Proteins co-purifying with the MCP-VP16x2-BEL1 CRISPR activator versus unfused MCP in human HEK293T cells

Here two VP16 activation domains from herpes simplex virus precede the BEL1 transactivator of foamy virus. Both are fused to the MS2 coat protein (MCP), which docks onto MS2 hairpins in a dead-Cas9 guide RNA. The study's screen flagged this domain pair as toxic to cells. The FLAG-tagged fusion was purified from HEK293T cells expressing dCas9 and a CXCR4-targeting guide and compared with FLAG-tagged MCP alone.

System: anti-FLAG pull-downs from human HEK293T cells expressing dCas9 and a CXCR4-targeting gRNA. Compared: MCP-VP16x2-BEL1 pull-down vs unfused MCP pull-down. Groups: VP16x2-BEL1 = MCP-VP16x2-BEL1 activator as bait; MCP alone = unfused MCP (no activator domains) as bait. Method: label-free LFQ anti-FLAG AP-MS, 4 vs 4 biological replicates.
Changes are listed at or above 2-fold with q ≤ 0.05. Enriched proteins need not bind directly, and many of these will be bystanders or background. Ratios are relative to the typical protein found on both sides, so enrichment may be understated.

Of 661 proteins tested, 295 were enriched.

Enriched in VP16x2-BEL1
Gene name	Protein name	Fold	Replicates agreeing
MYH9	Myosin-9	1300×	4/4
LRPPRC	Leucine-rich PPR motif-containing protein, mitochondrial	520×	4/4
MYL12A/MYL12B/MYL9	Myosin regulatory light chain 12A	330×	4/4
CPNE3	Copine-3	220×	4/4
PYCR2	Pyrroline-5-carboxylate reductase 2	220×	4/4
MYL6	Myosin light polypeptide 6	140×	4/4
MYH10	Myosin-10	95×	4/4
MTHFD1L	Monofunctional C1-tetrahydrofolate synthase, mitochondrial	64×	4/4
COPA	Coatomer subunit alpha	63×	4/4
SMC3	Structural maintenance of chromosomes protein 3	53×	4/4
ACTG1	Actin, cytoplasmic 2	48×	4/4
ATAD3B	ATPase family AAA domain-containing protein 3B	46×	4/4
SND1	Staphylococcal nuclease domain-containing protein 1	45×	4/4
SMC1A	Structural maintenance of chromosomes protein 1A	45×	4/4
VDAC2	Non-selective voltage-gated ion channel VDAC2	31×	4/4
HADHB	Trifunctional enzyme subunit beta, mitochondrial	28×	4/4
SMARCA5	SWI/SNF-related matrix-associated actin-dependent regulator of chromatin subfamily A member 5	25×	4/4
HADHA	Trifunctional enzyme subunit alpha, mitochondrial	21×	4/4
SLIRP	SRA stem-loop-interacting RNA-binding protein, mitochondrial	21×	4/4
DYNC1H1	Cytoplasmic dynein 1 heavy chain 1	19×	4/4
IMMT	MICOS complex subunit MIC60	19×	4/4
CHD4	Chromodomain-helicase-DNA-binding protein 4	19×	4/4
SUGP2	SURP and G-patch domain-containing protein 2	17×	4/4
CALM3/CALM2/CALM1	Calmodulin-3	16×	4/4
FLNB	Filamin-B	15×	4/4
DNAJA2	DnaJ homolog subfamily A member 2	13×	4/4
MAGED2	Melanoma-associated antigen D2	13×	4/4
RPN1	Dolichyl-diphosphooligosaccharide--protein glycosyltransferase subunit 1	13×	4/4
MCM5	DNA replication licensing factor MCM5	12×	4/4
COPB2	Coatomer subunit beta'	12×	4/4
TMPO	Lamina-associated polypeptide 2, isoforms beta/gamma	11×	4/4
EPB41L2	Band 4.1-like protein 2	11×	4/4
DNAJA1	DnaJ homolog subfamily A member 1	11×	4/4
CLTC	Clathrin heavy chain 1	10×	4/4
SUPT16H	FACT complex subunit SPT16	9.5×	4/4
MTA2	Metastasis-associated protein MTA2	9.5×	4/4
BSG	Basigin	9.3×	4/4
ATP5F1B	ATP synthase F(1) complex subunit beta, mitochondrial	8.7×	4/4
PHB2	Prohibitin-2	7.1×	4/4
TRIM28	Transcription intermediary factor 1-beta	6.8×	4/4
SLC25A5	ADP/ATP translocase 2	6.8×	4/4
KLC1	Kinesin light chain 1	6.4×	4/4
ATP5F1A	ATP synthase F(1) complex subunit alpha, mitochondrial	6.4×	4/4
MTA1	Metastasis-associated protein MTA1	6.1×	4/4
EIF3B	Eukaryotic translation initiation factor 3 subunit B	5.9×	4/4
HSPA4L	Heat shock 70 kDa protein 4L	5.8×	4/4
SLC25A6	ADP/ATP translocase 3	5.8×	4/4
GTF2I	General transcription factor II-I	5.4×	4/4
FOCAD	Focadhesin	5.4×	4/4
PRPF6	Pre-mRNA-processing factor 6	5.4×	4/4
HSPH1	Heat shock protein 105 kDa	5.2×	4/4
FASN	Fatty acid synthase	5.1×	4/4
VIM	Vimentin	5×	4/4
ATP5PO	ATP synthase peripheral stalk subunit OSCP, mitochondrial	4.9×	4/4
RPS27A/UBA52/UBB/…	Ubiquitin-ribosomal protein eS31 fusion protein	4.7×	4/4
SSR4	Translocon-associated protein subunit delta	4.5×	4/4
ANXA2/ANXA2P2	Annexin A2	4.4×	4/4
ATP5F1C	ATP synthase F(1) complex subunit gamma, mitochondrial	4.3×	4/4
PGRMC1	Membrane-associated progesterone receptor component 1	4.1×	4/4
EIF3C/EIF3CL	Eukaryotic translation initiation factor 3 subunit C	4×	4/4
YWHAB	14-3-3 protein beta/alpha	3.9×	4/4
RFC3	Replication factor C subunit 3	3.8×	4/4
RPA1	Replication protein A 70 kDa DNA-binding subunit	3.7×	4/4
CCAR1	Cell division cycle and apoptosis regulator protein 1	3.7×	4/4
TUBB6	Tubulin beta-6 chain	3.6×	4/4
TUBA1C	Tubulin alpha-1C chain	3.5×	4/4
LARS1	Leucine--tRNA ligase, cytoplasmic	3.5×	4/4
CAPZB	F-actin-capping protein subunit beta	3.4×	4/4
SSBP1	Single-stranded DNA-binding protein, mitochondrial	3.3×	4/4
POLDIP3	Polymerase delta-interacting protein 3	3.3×	4/4
KIF5B	Kinesin-1 heavy chain	3.3×	4/4
MRPS34	Small ribosomal subunit protein mS34	3.3×	4/4
NKRF	NF-kappa-B-repressing factor	3.2×	4/4
MAP4	Microtubule-associated protein 4	3.2×	4/4
RBM39	RNA-binding protein 39	3.1×	4/4
MRPS25	Small ribosomal subunit protein mS25	3.1×	4/4
CSDE1	Cold shock domain-containing protein E1	3×	4/4
PSMA6	Proteasome subunit alpha type-6	3×	4/4
SSR1	Translocon-associated protein subunit alpha	3×	4/4
MRPS26	Small ribosomal subunit protein mS26	3×	4/4
MRPS22	Small ribosomal subunit protein mS22	2.9×	4/4
TIMM50	Mitochondrial import inner membrane translocase subunit TIM50	2.8×	4/4
AVEN	Cell death regulator Aven	2.8×	4/4
CTNNA1	Catenin alpha-1	2.8×	4/4
YWHAG	14-3-3 protein gamma	2.8×	4/4
RBBP4	Histone-binding protein RBBP4	2.8×	4/4
PSMD1	26S proteasome non-ATPase regulatory subunit 1	2.7×	4/4
SF3B3	Splicing factor 3B subunit 3	2.7×	4/4
YWHAZ	14-3-3 protein zeta/delta	2.7×	4/4
LRRC59	Leucine-rich repeat-containing protein 59	2.7×	4/4
IARS1	Isoleucine--tRNA ligase, cytoplasmic	2.7×	4/4
NONO	Non-POU domain-containing octamer-binding protein	2.7×	4/4
YWHAE	14-3-3 protein epsilon	2.7×	4/4
LIN7C	Protein lin-7 homolog C	2.7×	4/4
MRPS17	Small ribosomal subunit protein uS17m	2.7×	4/4
RBBP7	Histone-binding protein RBBP7	2.6×	4/4
PRMT1	Protein arginine N-methyltransferase 1	2.6×	4/4
SMARCC1	SWI/SNF complex subunit SMARCC1	2.6×	4/4
RFC4	Replication factor C subunit 4	2.6×	4/4
YWHAQ	14-3-3 protein theta	2.6×	4/4
EIF3D	Eukaryotic translation initiation factor 3 subunit D	2.6×	4/4
AIFM1	Apoptosis-inducing factor 1, mitochondrial	2.6×	4/4
PRPF4	U4/U6 small nuclear ribonucleoprotein Prp4	2.5×	4/4
PSMD3	26S proteasome non-ATPase regulatory subunit 3	2.5×	4/4
CAPZA1	F-actin-capping protein subunit alpha-1	2.5×	4/4
HSPA5	Endoplasmic reticulum chaperone BiP	2.4×	4/4
TUBB2B	Tubulin beta-2B chain	2.4×	4/4
EIF3I	Eukaryotic translation initiation factor 3 subunit I	2.4×	4/4
HSD17B4	Peroxisomal multifunctional enzyme type 2	2.3×	4/4
PARP1	Poly [ADP-ribose] polymerase 1	2.3×	4/4
NUDC	Nuclear migration protein nudC	2.3×	4/4
MRPS27	Small ribosomal subunit protein mS27	2.2×	4/4
ELOB	Elongin-B	2.2×	4/4
CTTN	Src substrate cortactin	2.2×	4/4
TAF4	Transcription initiation factor TFIID subunit 4	2.2×	4/4
SFPQ	Splicing factor, proline- and glutamine-rich	2.2×	4/4
NOP58	Nucleolar protein 58	2.2×	4/4
RPA3	Replication protein A 14 kDa subunit	2.2×	4/4
VCP	Transitional endoplasmic reticulum ATPase	2.1×	4/4
LMNB1	Lamin-B1	2.1×	4/4
HDAC1	Histone deacetylase 1	2.1×	4/4
PPIL1	Peptidyl-prolyl cis-trans isomerase-like 1	2.1×	4/4
ZC3H11A	Zinc finger CCCH domain-containing protein 11A	2×	4/4
TUBB4B	Tubulin beta-4B chain	2×	4/4

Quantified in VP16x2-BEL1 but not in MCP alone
Gene	Description	Replicates detected
LIMA1	LIM domain and actin-binding protein 1	4/4
ACAD11	Acyl-CoA dehydrogenase family member 11	4/4
MYO6	Unconventional myosin-VI	4/4
TRRAP	Transformation/transcription domain-associated protein	4/4
DECR1	2,4-dienoyl-CoA reductase [(3E)-enoyl-CoA-producing], mitochondrial	4/4
PPP1R12A	Protein phosphatase 1 regulatory subunit 12A	4/4
MTHFD1	C-1-tetrahydrofolate synthase, cytoplasmic	4/4
CORO1C	Coronin-1C	4/4
AMOT	Angiomotin	4/4
LRRFIP2	Leucine-rich repeat flightless-interacting protein 2	4/4
FLII	Protein flightless-1 homolog	4/4
ANXA6	Annexin A6	4/4
SPECC1L	Cytospin-A	4/4
MYO1C	Unconventional myosin-Ic	4/4
PDCD11	Protein RRP5 homolog	4/4
LMO7	LIM domain only protein 7	4/4
CREBBP	CREB-binding protein	4/4
SPTAN1	Spectrin alpha chain, non-erythrocytic 1	4/4
MYH14	Myosin-14	4/4
GLG1	Golgi apparatus protein 1	4/4
TMOD3	Tropomodulin-3	4/4
TOM1L2	TOM1-like protein 2	4/4
ACTN4	Alpha-actinin-4	4/4
MYL1/MYL3	Myosin light chain 1/3, skeletal muscle isoform	4/4
CC2D1A	Coiled-coil and C2 domain-containing protein 1A	4/4
EHHADH	Peroxisomal bifunctional enzyme	4/4
ATP1A1	Sodium/potassium-transporting ATPase subunit alpha-1	4/4
IQGAP1	Ras GTPase-activating-like protein IQGAP1	4/4
BANF1	Barrier-to-autointegration factor	4/4
PPP1CB	Serine/threonine-protein phosphatase PP1-beta catalytic subunit	4/4
ACAD8	Isobutyryl-CoA dehydrogenase, mitochondrial	4/4
SPTBN1	Spectrin beta chain, non-erythrocytic 1	4/4
ACAD9	Complex I assembly factor ACAD9, mitochondrial	4/4
IQGAP2	Ras GTPase-activating-like protein IQGAP2	4/4
PPP1R9B	Neurabin-2	4/4
GNB1	Guanine nucleotide-binding protein G(I)/G(S)/G(T) subunit beta-1	4/4
SLC25A13	Electrogenic aspartate/glutamate antiporter SLC25A13, mitochondrial	4/4
PDCD6IP	Programmed cell death 6-interacting protein	4/4
IRS4	Insulin receptor substrate 4	4/4
GNAI2	Guanine nucleotide-binding protein G(i) subunit alpha-2	4/4
MYO1D	Unconventional myosin-Id	4/4
TOM1	Target of Myb1 membrane trafficking protein	4/4
SMARCA4	SWI/SNF-related matrix-associated actin-dependent regulator of chromatin subfamily A member 4	4/4
POLRMT	DNA-directed RNA polymerase, mitochondrial	4/4
EP300	Histone acetyltransferase p300	4/4
TPM3	Tropomyosin alpha-3 chain	4/4
PAWR	PRKC apoptosis WT1 regulator protein	4/4
AP2M1	AP-2 complex subunit mu	4/4
GTF3C1	General transcription factor 3C polypeptide 1	4/4
ACLY	ATP-citrate synthase	4/4
ANXA11	Annexin A11	4/4
RCN2	Reticulocalbin-2	4/4
GNG12	Guanine nucleotide-binding protein G(I)/G(S)/G(O) subunit gamma-12	4/4
ABCD3	ATP-binding cassette sub-family D member 3	4/4
MYO18A	Unconventional myosin-XVIIIa	4/4
KAT2A	Histone acetyltransferase KAT2A	4/4
PTOV1	Prostate tumor-overexpressed gene 1 protein	4/4
CKAP5	Cytoskeleton-associated protein 5	4/4
TBL2	Transducin beta-like protein 2	4/4
CDC73	Parafibromin	4/4
VDAC3	Non-selective voltage-gated ion channel VDAC3	4/4
SPECC1	Cytospin-B	4/4
WDR1	WD repeat-containing protein 1	4/4
SLC16A1	Monocarboxylate transporter 1	4/4
MED14	Mediator of RNA polymerase II transcription subunit 14	4/4
TOLLIP	Toll-interacting protein	4/4
DHRS7B	Dehydrogenase/reductase SDR family member 7B	4/4
MED4	Mediator of RNA polymerase II transcription subunit 4	4/4
SLC25A11	Mitochondrial 2-oxoglutarate/malate carrier protein	4/4
SLC25A3	Solute carrier family 25 member 3	4/4
AP2B1	AP-2 complex subunit beta	4/4
ESYT2	Extended synaptotagmin-2	4/4
RPN2	Dolichyl-diphosphooligosaccharide--protein glycosyltransferase subunit 2	4/4
TOP2B	DNA topoisomerase 2-beta	4/4
TMED10	Transmembrane emp24 domain-containing protein 10	4/4
AIF1L	Allograft inflammatory factor 1-like	4/4
MT-CO2	Cytochrome c oxidase subunit 2	4/4
ATP5PB	ATP synthase peripheral stalk subunit b, mitochondrial	4/4
ATP2A2	Sarcoplasmic/endoplasmic reticulum calcium ATPase 2	4/4
NDUFS1	NADH-ubiquinone oxidoreductase 75 kDa subunit, mitochondrial	4/4
DDOST	Dolichyl-diphosphooligosaccharide--protein glycosyltransferase 48 kDa subunit	4/4
SUPT5H	Transcription elongation factor SPT5	4/4
GATAD2A	Transcriptional repressor p66-alpha	4/4
ULBP2/RAET1L/RAET1G	UL16-binding protein 2	4/4
NEXN	Nexilin	4/4
DOCK7	Dedicator of cytokinesis protein 7	4/4
TAF5L	TAF5-like RNA polymerase II p300/CBP-associated factor-associated factor 65 kDa subunit 5L	4/4
LUZP1	Leucine zipper protein 1	4/4
LBR	Delta(14)-sterol reductase LBR	4/4
CKAP4	Cytoskeleton-associated protein 4	4/4
COX4I1	Cytochrome c oxidase subunit 4 isoform 1, mitochondrial	4/4
TOMM22	Mitochondrial import receptor subunit TOM22 homolog	4/4
MYO5A	Unconventional myosin-Va	4/4
HCFC1	Host cell factor 1	4/4
VAPA	Vesicle-associated membrane protein-associated protein A	4/4
PGAM5	Serine/threonine-protein phosphatase PGAM5, mitochondrial	4/4
SUPT20H	Transcription factor SPT20 homolog	4/4
TMED9	Transmembrane emp24 domain-containing protein 9	4/4
ALDH3A2	Aldehyde dehydrogenase family 3 member A2	4/4
UQCRC2	Cytochrome b-c1 complex subunit 2, mitochondrial	4/4
PEF1	Peflin	4/4
VAPB	Vesicle-associated membrane protein-associated protein B/C	4/4
COX5A	Cytochrome c oxidase subunit 5A, mitochondrial	4/4
MED25	Mediator of RNA polymerase II transcription subunit 25	4/4
CAD	Multifunctional protein CAD	4/4
MED17	Mediator of RNA polymerase II transcription subunit 17	4/4
KRT18	Keratin, type I cytoskeletal 18	4/4
AP1M1	AP-1 complex subunit mu-1	4/4
TPM1	Tropomyosin alpha-1 chain	4/4
FHOD1	FH1/FH2 domain-containing protein 1	4/4
GFPT1	Glutamine--fructose-6-phosphate aminotransferase [isomerizing] 1	4/4
PPP1R9A	Neurabin-1	4/4
PLK1	Serine/threonine-protein kinase PLK1	4/4
ERGIC1	Endoplasmic reticulum-Golgi intermediate compartment protein 1	4/4
POLR2A	DNA-directed RNA polymerase II subunit RPB1	4/4
PPP1CA	Serine/threonine-protein phosphatase PP1-alpha catalytic subunit	4/4
KRT8	Keratin, type II cytoskeletal 8	4/4
YTHDF2	YTH domain-containing family protein 2	4/4
CAMSAP3	Calmodulin-regulated spectrin-associated protein 3	4/4
SFXN1	Sideroflexin-1	4/4
MYL6B	Myosin light chain 6B	4/4
NDUFA4	Cytochrome c oxidase subunit NDUFA4	4/4
ERLIN2	Erlin-2	4/4
TMOD1	Tropomodulin-1	4/4
FAF2	FAS-associated factor 2	4/4
GNB2/GNB4	Guanine nucleotide-binding protein G(I)/G(S)/G(T) subunit beta-2	4/4
CSNK1A1	Casein kinase I isoform alpha	4/4
TJP1	Tight junction protein 1	4/4
TADA1	Transcriptional adapter 1	4/4
MTCH1	Mitochondrial carrier homolog 1	4/4
MED29	Mediator of RNA polymerase II transcription subunit 29	4/4
PPP1CC	Serine/threonine-protein phosphatase PP1-gamma catalytic subunit	4/4
SLC25A1	Tricarboxylate transport protein, mitochondrial	4/4
ATP1B3	Sodium/potassium-transporting ATPase subunit beta-3	4/4
HABP4	Intracellular hyaluronan-binding protein 4	4/4
GLIPR2	Golgi-associated plant pathogenesis-related protein 1	4/4
CORO2A	Coronin-2A	4/4
GTF3C3	General transcription factor 3C polypeptide 3	4/4
PFKM	ATP-dependent 6-phosphofructokinase, muscle type	4/4
TADA3	Transcriptional adapter 3	4/4
CHCHD3	MICOS complex subunit MIC19	4/4
TAF6L	TAF6-like RNA polymerase II p300/CBP-associated factor-associated factor 65 kDa subunit 6L	4/4
NDUFA8	NADH dehydrogenase [ubiquinone] 1 alpha subcomplex subunit 8	4/4
SMC2	Structural maintenance of chromosomes protein 2	4/4
TTF2	Transcription termination factor 2	4/4
DNAJA3	DnaJ homolog subfamily A member 3, mitochondrial	4/4
COX5B	Cytochrome c oxidase subunit 5B, mitochondrial	4/4
CORO1B	Coronin-1B	4/4
MBD3	Methyl-CpG-binding domain protein 3	4/4
MED22	Mediator of RNA polymerase II transcription subunit 22	4/4
BPTF	Nucleosome-remodeling factor subunit BPTF	4/4
UNC45A	Protein unc-45 homolog A	4/4
RFC5	Replication factor C subunit 5	4/4
THOC2	THO complex subunit 2	4/4
TOMM6	Mitochondrial import receptor subunit TOM6 homolog	4/4
AP3B1	AP-3 complex subunit beta-1	4/4
EDC3	Enhancer of mRNA-decapping protein 3	4/4
TMED5	Transmembrane emp24 domain-containing protein 5	4/4
ARHGEF2	Rho guanine nucleotide exchange factor 2	4/4
SRPRA	Signal recognition particle receptor subunit alpha	4/4
GTF3C5	General transcription factor 3C polypeptide 5	4/4
GNAI3	Guanine nucleotide-binding protein G(i) subunit alpha-3	4/4
GATAD2B	Transcriptional repressor p66-beta	4/4
AP2A1	AP-2 complex subunit alpha-1	4/4
RAB13	Ras-related protein Rab-13	4/4
MYO9B	Unconventional myosin-IXb	4/4
ELOC	Elongin-C	4/4
EIF4G1	Eukaryotic translation initiation factor 4 gamma 1	4/4
SLC25A22/SLC25A18	Mitochondrial glutamate carrier 1	4/4
CTR9	RNA polymerase-associated protein CTR9 homolog	4/4
SMC4	Structural maintenance of chromosomes protein 4	4/4

The SAGA-complex subunits TRRAP, KAT2A and TAF6L were detected with this bait and not with MCP alone, which fits the known recruitment of SAGA by VP16. Non-muscle myosin II and actin-associated proteins are among the most enriched, as are mitochondrial proteins such as LRPPRC, HADHA and HADHB. Those groups are frequent FLAG pull-down background and need independent confirmation.